== Protein content of healthy adult human cerebral cortex (bulk tissue) [1-258 of 6722] ==

Small punches of unfixed, snap-frozen cortical tissue from young healthy adult donors were lysed whole and analysed by label-free data-independent mass spectrometry. The material serves as the parenchymal reference for isolated cortical microvessels taken from the same tissue blocks. It contains neurons, glia, myelinated fibres and the blood held in the tissue.

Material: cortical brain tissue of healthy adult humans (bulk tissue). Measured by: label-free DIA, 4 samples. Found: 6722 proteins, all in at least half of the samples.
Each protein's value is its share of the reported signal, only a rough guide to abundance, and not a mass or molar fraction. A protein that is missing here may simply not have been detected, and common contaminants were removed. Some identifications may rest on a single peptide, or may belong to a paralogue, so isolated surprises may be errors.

• MBP Myelin basic protein [P02686]  5.3%
• DPYSL2 Dihydropyrimidinase-related protein 2 [Q16555]  3.6%
• GAPDH Glyceraldehyde-3-phosphate dehydrogenase [P04406]  2.8%
• H2BC12/H2BC12L/H2BC5/… Histone H2B type 1-K [O60814]  2.4%
• TUBA4A Tubulin alpha-4A chain [P68366]  1.7%
• CNP 2',3'-cyclic-nucleotide 3'-phosphodiesterase [P09543]  1.7%
• CKB Creatine kinase B-type [P12277]  1.3%
• PLP1 Myelin proteolipid protein [P60201]  1.3%
• PRDX1 Peroxiredoxin-1 [Q06830]  1.2%
• ATP1A3 Sodium/potassium-transporting ATPase subunit alpha-3 [P13637]  1.2%
• MOG Myelin-oligodendrocyte glycoprotein [Q16653]  1.2%
• GNB1 Guanine nucleotide-binding protein G(I)/G(S)/G(T) subunit beta-1 [P62873]  0.91%
• PRDX2 Peroxiredoxin-2 [P32119]  0.89%
• HSPA8 Heat shock cognate 71 kDa protein [P11142]  0.83%
• PEBP1 Phosphatidylethanolamine-binding protein 1 [P30086]  0.79%
• ATP1A2 Sodium/potassium-transporting ATPase subunit alpha-2 [P50993]  0.75%
• MDH2 Malate dehydrogenase, mitochondrial [P40926]  0.73%
• QDPR Dihydropteridine reductase [P09417]  0.72%
• ALDOA Fructose-bisphosphate aldolase A [P04075]  0.68%
• ATP1A1 Sodium/potassium-transporting ATPase subunit alpha-1 [P05023]  0.67%
• PKM Pyruvate kinase PKM [P14618]  0.65%
• PPIA Peptidyl-prolyl cis-trans isomerase A [P62937]  0.58%
• TPI1 Triosephosphate isomerase [P60174]  0.56%
• HBB Hemoglobin subunit beta [P68871]  0.56%
• SLC25A6 ADP/ATP translocase 3 [P12236]  0.54%
• TUBB4B Tubulin beta-4B chain [P68371]  0.53%
• ATP5F1B ATP synthase F(1) complex subunit beta, mitochondrial [P06576]  0.52%
• LDHB L-lactate dehydrogenase B chain [P07195]  0.52%
• DPYSL5 Dihydropyrimidinase-related protein 5 [Q9BPU6]  0.49%
• ENO1 Alpha-enolase [P06733]  0.48%
• PGK1 Phosphoglycerate kinase 1 [P00558]  0.48%
• TUBA1C Tubulin alpha-1C chain [Q9BQE3]  0.47%
• VCAN Versican core protein [P13611]  0.47%
• NEFM Neurofilament medium polypeptide [P07197]  0.43%
• HAPLN2 Hyaluronan and proteoglycan link protein 2 [Q9GZV7]  0.42%
• HBA1 Hemoglobin subunit alpha [P69905]  0.41%
• MDH1 Malate dehydrogenase, cytoplasmic [P40925]  0.4%
• PTGDS Prostaglandin-H2 D-isomerase [P41222]  0.4%
• ATP5F1A ATP synthase F(1) complex subunit alpha, mitochondrial [P25705]  0.39%
• STXBP1 Syntaxin-binding protein 1 [P61764]  0.39%
• CTSD Cathepsin D [P07339]  0.38%
• SOD1 Superoxide dismutase [Cu-Zn] [P00441]  0.38%
• TPPP Tubulin polymerization-promoting protein [O94811]  0.37%
• ALDOC Fructose-bisphosphate aldolase C [P09972]  0.36%
• HSP90AA1 Heat shock protein HSP 90-alpha [P07900]  0.36%
• RIMBP2 RIMS-binding protein 2 [O15034]  0.35%
• SYN1 Synapsin-1 [P17600]  0.34%
• TNR Tenascin-R [Q92752]  0.34%
• GLUD1 Glutamate dehydrogenase 1, mitochondrial [P00367]  0.33%
• ACTG1 Actin, cytoplasmic 2 [P63261]  0.33%
• DNM1 Dynamin-1 [Q05193]  0.33%
• FTH1 Ferritin heavy chain [P02794]  0.32%
• HSPA6 Heat shock 70 kDa protein 6 [P17066]  0.32%
• CBR1 Carbonyl reductase [NADPH] 1 [P16152]  0.32%
• SLC1A2 Excitatory amino acid transporter 2 [P43004]  0.31%
• NEFL Neurofilament light polypeptide [P07196]  0.29%
• ALB Albumin [P02768]  0.29%
• SPTBN1 Spectrin beta chain, non-erythrocytic 1 [Q01082]  0.29%
• MAPT Microtubule-associated protein tau [P10636]  0.28%
• TUBB3 Tubulin beta-3 chain [Q13509]  0.28%
• ATP1B1 Sodium/potassium-transporting ATPase subunit beta-1 [P05026]  0.25%
• THY1 Thy-1 membrane glycoprotein [P04216]  0.24%
• PARK7 Parkinson disease protein 7 [Q99497]  0.24%
• NCAM1 Neural cell adhesion molecule 1 [P13591]  0.23%
• GPI Glucose-6-phosphate isomerase [P06744]  0.23%
• INA Alpha-internexin [Q16352]  0.23%
• SWISS-PROT:P35908 [P35908v2]  0.23%
• HSPA9 Stress-70 protein, mitochondrial [P38646]  0.23%
• MAG Myelin-associated glycoprotein [P20916]  0.22%
• GSN Gelsolin [P06396]  0.22%
• SLC25A3 Solute carrier family 25 member 3 [Q00325]  0.22%
• TUBB2A Tubulin beta-2A chain [Q13885]  0.22%
• AP2M1 AP-2 complex subunit mu [Q96CW1]  0.22%
• MAP1A Microtubule-associated protein 1A [P78559]  0.21%
• CA2 Carbonic anhydrase 2 [P00918]  0.21%
• GNAO1 Guanine nucleotide-binding protein G(o) subunit alpha [P09471]  0.21%
• SYP Synaptophysin [P08247]  0.21%
• SEPTIN5 Septin-5 [Q99719]  0.21%
• HSPA1A/HSPA1B Heat shock 70 kDa protein 1A [P0DMV8]  0.21%
• GNB2 Guanine nucleotide-binding protein G(I)/G(S)/G(T) subunit beta-2 [P62879]  0.2%
• MAP1B Microtubule-associated protein 1B [P46821]  0.2%
• CNTN1 Contactin-1 [Q12860]  0.2%
• MIF Macrophage migration inhibitory factor [P14174]  0.2%
• SPTAN1 Spectrin alpha chain, non-erythrocytic 1 [Q13813]  0.19%
• RTN3 Reticulon-3 [O95197]  0.19%
• BCAN Brevican core protein [Q96GW7]  0.19%
• CRMP1 Dihydropyrimidinase-related protein 1 [Q14194]  0.19%
• TKT Transketolase [P29401]  0.18%
• BIN1 Myc box-dependent-interacting protein 1 [O00499]  0.18%
• AMPH Amphiphysin [P49418]  0.18%
• LDHA L-lactate dehydrogenase A chain [P00338]  0.17%
• BASP1 Brain acid soluble protein 1 [P80723]  0.17%
• ACTR1A Alpha-centractin [P61163]  0.17%
• SYT1 Synaptotagmin-1 [P21579]  0.17%
• GOT2 Aspartate aminotransferase, mitochondrial [P00505]  0.17%
• CD47 Leukocyte surface antigen CD47 [Q08722]  0.16%
• HSP90AB1 Heat shock protein HSP 90-beta [P08238]  0.16%
• UBA1 Ubiquitin-like modifier-activating enzyme 1 [P22314]  0.16%
• GLUL Glutamine synthetase [P15104]  0.16%
• ATP6V1A V-type proton ATPase catalytic subunit A [P38606]  0.16%
• OMG Oligodendrocyte-myelin glycoprotein [P23515]  0.16%
• ACO2 Aconitate hydratase, mitochondrial [Q99798]  0.15%
• RPS27A Ubiquitin-ribosomal protein eS31 fusion protein [P62979]  0.15%
• UQCRC1 Cytochrome b-c1 complex subunit 1, mitochondrial [P31930]  0.15%
• UQCRC2 Cytochrome b-c1 complex subunit 2, mitochondrial [P22695]  0.15%
• VDAC1 Non-selective voltage-gated ion channel VDAC1 [P21796]  0.15%
• EEF1A2 Elongation factor 1-alpha 2 [Q05639]  0.15%
• GOT1 Aspartate aminotransferase, cytoplasmic [P17174]  0.15%
• STX1A Syntaxin-1A [Q16623]  0.15%
• GDI1 Rab GDP dissociation inhibitor alpha [P31150]  0.15%
• MAOB Amine oxidase [flavin-containing] B [P27338]  0.14%
• GAP43 Neuromodulin [P17677]  0.14%
• PTPRZ1 Receptor-type tyrosine-protein phosphatase zeta [P23471]  0.13%
• PACSIN1 Protein kinase C and casein kinase substrate in neurons protein 1 [Q9BY11]  0.13%
• HK1 Hexokinase-1 [P19367]  0.13%
• GFAP Glial fibrillary acidic protein [P14136]  0.13%
• PRDX6 Peroxiredoxin-6 [P30041]  0.13%
• CS Citrate synthase, mitochondrial [O75390]  0.13%
• NDRG2 Protein NDRG2 [Q9UN36]  0.13%
• PDHA1 Pyruvate dehydrogenase E1 component subunit alpha, somatic form, mitochondrial [P08559]  0.13%
• FSCN1 Fascin [Q16658]  0.13%
• CRYAB Alpha-crystallin B chain [P02511]  0.13%
• HSPE1 10 kDa heat shock protein, mitochondrial [P61604]  0.13%
• CALM1/CALM2/CALM3 Calmodulin-1 [P0DP23]  0.12%
• RAC1 Ras-related C3 botulinum toxin substrate 1 [P63000]  0.12%
• H1-2 Histone H1.2 [P16403]  0.12%
• MT-CO2 Cytochrome c oxidase subunit 2 [P00403]  0.12%
• OXCT1 Succinyl-CoA:3-ketoacid coenzyme A transferase 1, mitochondrial [P55809]  0.12%
• PMP2 Myelin P2 protein [P02689]  0.12%
• IGSF8 Immunoglobulin superfamily member 8 [Q969P0]  0.12%
• CLTC Clathrin heavy chain 1 [Q00610]  0.12%
• IDH2 Isocitrate dehydrogenase [NADP], mitochondrial [P48735]  0.12%
• SDHA Succinate dehydrogenase [ubiquinone] flavoprotein subunit, mitochondrial [P31040]  0.12%
• ALDH2 Aldehyde dehydrogenase, mitochondrial [P05091]  0.12%
• HSPD1 60 kDa heat shock protein, mitochondrial [P10809]  0.12%
• HNRNPD Heterogeneous nuclear ribonucleoprotein D0 [Q14103]  0.12%
• AP2B1 AP-2 complex subunit beta [P63010]  0.11%
• SH3GL2 Endophilin-A1 [Q99962]  0.11%
• ATP2B2 Plasma membrane calcium-transporting ATPase 2 [Q01814]  0.11%
• SIRPA Tyrosine-protein phosphatase non-receptor type substrate 1 [P78324]  0.11%
• HNRNPA2B1 Heterogeneous nuclear ribonucleoproteins A2/B1 [P22626]  0.11%
• VDAC2 Non-selective voltage-gated ion channel VDAC2 [P45880]  0.11%
• SEPTIN3 Neuronal-specific septin-3 [Q9UH03]  0.11%
• H3-3A Histone H3.3 [P84243]  0.11%
• MAP2 Microtubule-associated protein 2 [P11137]  0.11%
• SEPTIN7 Septin-7 [Q16181]  0.11%
• ENO2 Gamma-enolase [P09104]  0.11%
• PPP3CA Protein phosphatase 3 catalytic subunit alpha [Q08209]  0.1%
• IDH3A Isocitrate dehydrogenase [NAD] subunit alpha, mitochondrial [P50213]  0.1%
• ALDH7A1 Alpha-aminoadipic semialdehyde dehydrogenase [P49419]  0.1%
• SNCA Alpha-synuclein [P37840]  0.1%
• NFASC Neurofascin [O94856]  0.1%
• MARCKS Myristoylated alanine-rich C-kinase substrate [P29966]  0.1%
• CNDP2 Cytosolic non-specific dipeptidase [Q96KP4]  0.1%
• CSRP1 Cysteine and glycine-rich protein 1 [P21291]  0.1%
• RTN4 Reticulon-4 [Q9NQC3]  0.099%
• RPS4X Small ribosomal subunit protein eS4, X isoform [P62701]  0.098%
• SIRT2 NAD-dependent protein deacetylase sirtuin-2 [Q8IXJ6]  0.098%
• ATP6V1B2 V-type proton ATPase subunit B, brain isoform [P21281]  0.098%
• AP2A1 AP-2 complex subunit alpha-1 [O95782]  0.097%
• JAM3 Junctional adhesion molecule C [Q9BX67]  0.097%
• IMMT MICOS complex subunit MIC60 [Q16891]  0.096%
• GPM6A Neuronal membrane glycoprotein M6-a [P51674]  0.096%
• BCAS1 Breast carcinoma-amplified sequence 1 [O75363]  0.096%
• ARF5 ADP-ribosylation factor 5 [P84085]  0.095%
• ABAT 4-aminobutyrate aminotransferase, mitochondrial [P80404]  0.095%
• KBTBD11 Kelch repeat and BTB domain-containing protein 11 [O94819]  0.095%
• ATP2B4 Plasma membrane calcium-transporting ATPase 4 [P23634]  0.094%
• SLC25A22 Mitochondrial glutamate carrier 1 [Q9H936]  0.093%
• TAGLN3 Transgelin-3 [Q9UI15]  0.093%
• SEPTIN8 Septin-8 [Q92599]  0.092%
• ARHGDIA Rho GDP-dissociation inhibitor 1 [P52565]  0.092%
• UCHL1 Ubiquitin carboxyl-terminal hydrolase isozyme L1 [P09936]  0.092%
• EIF4H Eukaryotic translation initiation factor 4H [Q15056]  0.091%
• SNAP91 Clathrin coat assembly protein AP180 [O60641]  0.091%
• EPB41L3 Band 4.1-like protein 3 [Q9Y2J2]  0.09%
• RAB1A Ras-related protein Rab-1A [P62820]  0.09%
• PRDX3 Thioredoxin-dependent peroxide reductase, mitochondrial [P30048]  0.088%
• WDR1 WD repeat-containing protein 1 [O75083]  0.087%
• ALDH9A1 4-trimethylaminobutyraldehyde dehydrogenase [P49189]  0.087%
• UQCRFS1 Cytochrome b-c1 complex subunit Rieske, mitochondrial [P47985]  0.086%
• SYNJ1 Synaptojanin-1 [O43426]  0.085%
• NEFH Neurofilament heavy polypeptide [P12036]  0.084%
• ACOT7 Cytosolic acyl coenzyme A thioester hydrolase [O00154]  0.084%
• LGALS1 Galectin-1 [P09382]  0.084%
• PGD 6-phosphogluconate dehydrogenase, decarboxylating [P52209]  0.083%
• UBE2V1 Ubiquitin-conjugating enzyme E2 variant 1 [Q13404]  0.083%
• ATP2A2 Sarcoplasmic/endoplasmic reticulum calcium ATPase 2 [P16615]  0.082%
• HSPA2 Heat shock-related 70 kDa protein 2 [P54652]  0.081%
• ADD2 Beta-adducin [P35612]  0.081%
• DPYSL3 Dihydropyrimidinase-related protein 3 [Q14195]  0.08%
• VAPA Vesicle-associated membrane protein-associated protein A [Q9P0L0]  0.08%
• TUBB4A Tubulin beta-4A chain [P04350]  0.08%
• UBE2D2 Ubiquitin-conjugating enzyme E2 D2 [P62837]  0.08%
• SUCLG1 Succinate--CoA ligase [ADP/GDP-forming] subunit alpha, mitochondrial [P53597]  0.079%
• CLDN11 Claudin-11 [O75508]  0.078%
• CFL1 Cofilin-1 [P23528]  0.077%
• CADM2 Cell adhesion molecule 2 [Q8N3J6]  0.077%
• ALDH6A1 Methylmalonate-semialdehyde/malonate-semialdehyde dehydrogenase [acylating], mitochondrial [Q02252]  0.076%
• SYN2 Synapsin-2 [Q92777]  0.076%
• LAMP2 Lysosome-associated membrane glycoprotein 2 [P13473]  0.075%
• PFKM ATP-dependent 6-phosphofructokinase, muscle type [P08237]  0.074%
• CDC42 Cell division control protein 42 homolog [P60953]  0.073%
• SEPTIN11 Septin-11 [Q9NVA2]  0.072%
• UBE2D3 Ubiquitin-conjugating enzyme E2 D3 [P61077]  0.072%
• ADD1 Alpha-adducin [P35611]  0.072%
• NDUFV2 NADH dehydrogenase [ubiquinone] flavoprotein 2, mitochondrial [P19404]  0.071%
• HSP90B1 Endoplasmin [P14625]  0.071%
• GLO1 Lactoylglutathione lyase [Q04760]  0.07%
• CADM4 Cell adhesion molecule 4 [Q8NFZ8]  0.07%
• PFN2 Profilin-2 [P35080]  0.07%
• NDUFS1 NADH-ubiquinone oxidoreductase 75 kDa subunit, mitochondrial [P28331]  0.069%
• CANX Calnexin [P27824]  0.069%
• PAFAH1B1 Platelet-activating factor acetylhydrolase IB subunit beta [P43034]  0.068%
• TTYH1 Protein tweety homolog 1 [Q9H313]  0.068%
• SOD2 Superoxide dismutase [Mn], mitochondrial [P04179]  0.067%
• SEPTIN4 Septin-4 [O43236]  0.067%
• IDH3G Isocitrate dehydrogenase [NAD] subunit gamma, mitochondrial [P51553]  0.067%
• NPTN Neuroplastin [Q9Y639]  0.067%
• EEF2 Elongation factor 2 [P13639]  0.066%
• PGAM1 Phosphoglycerate mutase 1 [P18669]  0.066%
• NCL Nucleolin [P19338]  0.066%
• FKBP1A Peptidyl-prolyl cis-trans isomerase FKBP1A [P62942]  0.065%
• CYCS Cytochrome c [P99999]  0.065%
• GATD3 Glutamine amidotransferase-like class 1 domain-containing protein 3, mitochondrial [P0DPI2]  0.065%
• PCMT1 Protein-L-isoaspartate(D-aspartate) O-methyltransferase [P22061]  0.065%
• H2AC4/H2AC25/H2AC6 Histone H2A type 1-B/E [P04908]  0.065%, detected in 3 of 4
• RAP1A Ras-related protein Rap-1A [P62834]  0.064%
• HSPA5 Endoplasmic reticulum chaperone BiP [P11021]  0.062%
• EHD3 EH domain-containing protein 3 [Q9NZN3]  0.062%
• ERMN Ermin [Q8TAM6]  0.062%
• ACTN4 Alpha-actinin-4 [O43707]  0.061%
• NTM Neurotrimin [Q9P121]  0.061%
• ARPC1A Actin-related protein 2/3 complex subunit 1A [Q92747]  0.061%
• LSAMP Limbic system-associated membrane protein [Q13449]  0.06%
• PIN1 Peptidyl-prolyl cis-trans isomerase NIMA-interacting 1 [Q13526]  0.06%
• CD9 CD9 antigen [P21926]  0.06%
• STIP1 Stress-induced-phosphoprotein 1 [P31948]  0.06%
• VDAC3 Non-selective voltage-gated ion channel VDAC3 [Q9Y277]  0.06%
• GLS Glutaminase kidney isoform, mitochondrial [O94925]  0.06%
• SLC3A2 Amino acid transporter heavy chain SLC3A2 [P08195]  0.06%
• PAFAH1B2 Platelet-activating factor acetylhydrolase IB subunit alpha2 [P68402]  0.06%
• RHOA Transforming protein RhoA [P61586]  0.06%
• NPEPPS Puromycin-sensitive aminopeptidase [P55786]  0.06%
• MAP6 Microtubule-associated protein 6 [Q96JE9]  0.059%
• CCT4 T-complex protein 1 subunit delta [P50991]  0.059%
• ETFA Electron transfer flavoprotein subunit alpha, mitochondrial [P13804]  0.059%
• SLC44A2 Choline transporter-like protein 2 [Q8IWA5]  0.059%
• ALDH4A1 Delta-1-pyrroline-5-carboxylate dehydrogenase, mitochondrial [P30038]  0.059%
• A2M Alpha-2-macroglobulin [P01023]  0.059%
• SLC25A12 Electrogenic aspartate/glutamate antiporter SLC25A12, mitochondrial [O75746]  0.059%
• CORO1A Coronin-1A [P31146]  0.059%
• SYNGR3 Synaptogyrin-3 [O43761]  0.058%
• PCBP1 Poly(rC)-binding protein 1 [Q15365]  0.058%
• AARS1 Alanine--tRNA ligase, cytoplasmic [P49588]  0.058%
• CADM3 Cell adhesion molecule 3 [Q8N126]  0.058%
• BLVRB Flavin reductase (NADPH) [P30043]  0.058%
• PRNP Major prion protein [P04156]  0.058%

Myelin components such as myelin basic protein, PLP1, MOG and CNP sit near the top, consistent with white-matter fibres in the cortical samples. Neuronal proteins (ATP1A3, STXBP1, synapsin-1, neurofilament medium) and glycolytic enzymes are also prominent. Haemoglobin chains reflect blood retained in the tissue.